== narI (Respiratory nitrate reductase 1 gamma chain) in Escherichia coli [P11350] ==

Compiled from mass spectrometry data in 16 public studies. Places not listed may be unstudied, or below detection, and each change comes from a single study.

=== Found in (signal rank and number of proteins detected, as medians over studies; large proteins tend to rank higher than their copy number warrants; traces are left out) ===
- cultured cells [#1000 of 2300 (10 studies, middle half 830 to 1400)]
- biofilm [#1500 of 2500 (1 study)]
- cultured cells (Escherichia coli with Escherichia phage hildybeyeler) [#1500 of 2400 (1 study)]

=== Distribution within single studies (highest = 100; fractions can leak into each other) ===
- fractions of cultured cells: membrane vesicles, gradient fraction 4 100, membrane vesicles, gradient fraction 3 89, membrane vesicles, gradient fraction 5 82, membrane vesicles, gradient fraction 2 67, down to membrane vesicles, gradient fraction 8 37
- fractions of cultured cells: Tris/Triton X-100-soluble fraction 100

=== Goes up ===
- relA spoT double mutant vs wild type — Escherichia coli MG1655 cultures grown to mid-log phase — quantified only in relA spoT (n=3)
- nitroxoline-resistant mutant M7 vs wild type — Escherichia coli ATCC 25922 grown to early stationary phase in Mueller-Hinton broth — 1.7x (n=4)

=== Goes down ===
- human serum vs RPMI medium, 2 h — Escherichia coli clinical strain B36 cells — 4.4x (n=6)
- human serum vs RPMI medium, 2 h — Escherichia coli clinical strain MS14384 cells — 1.8x (n=6)
- human serum vs RPMI medium, 2 h — Escherichia coli clinical strain MS14387 cells — 2.1x (n=6)
- 2,2'-dipyridyl (iron chelation) vs no chelator, in tusA deletion — Escherichia coli BW25113 cells grown anaerobically in LB with nitrate — 4.3x (n=3)

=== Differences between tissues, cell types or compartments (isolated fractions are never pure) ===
- Tris/Triton X-100-soluble fraction vs Tris-soluble fraction — Escherichia coli K-12 MG1655 cells grown in LB to early stationary phase — quantified only in Triton-soluble (n=3)